## vps11 – Vacuolar protein sorting-associated protein 11 homolog, Danio rerio

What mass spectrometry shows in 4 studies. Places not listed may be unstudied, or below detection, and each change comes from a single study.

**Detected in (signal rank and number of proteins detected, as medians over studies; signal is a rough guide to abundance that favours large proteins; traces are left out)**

larva: #800 of 6000 (1 study)
sperm: #2600 of 4700 (1 study)
PAC2 cells: #3600 of 6400 (1 study)
larval trunk: #4600 of 6800 (1 study)